ZMO0788 (Gluconate 2-dehydrogenase (Acceptor)) in Zymomonas mobilis

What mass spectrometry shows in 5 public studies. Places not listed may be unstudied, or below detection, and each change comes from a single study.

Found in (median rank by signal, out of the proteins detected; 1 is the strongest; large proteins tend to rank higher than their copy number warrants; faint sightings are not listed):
  cultured cells | no. 530 of 1500 (5 studies, 400 to 930)

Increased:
  aerobic vs anaerobic growth, rich medium, growth phase — Zymomonas mobilis ZM4 cells grown in rich medium with glucose — 2x (n=3)
  aerobic vs anaerobic growth, rich medium, stationary phase — Zymomonas mobilis ZM4 cells grown in rich medium with glucose — 1.8x (n=3)
  6 h vs first sample during ammonium-limited shift to N2 fixation — anaerobic minimal-medium cultures of Zymomonas mobilis ZM4 grown on glucose — 1.7x (n=3)

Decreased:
  25% hydrolysate vs minimal medium — Zymomonas mobilis ZM4 cultures grown anaerobically — 2.3x (n=3)
  50% hydrolysate vs minimal medium — Zymomonas mobilis ZM4 cultures grown anaerobically — 3x (n=3)
  100% hydrolysate vs minimal medium — Zymomonas mobilis ZM4 cultures grown anaerobically — 3.1x (n=3)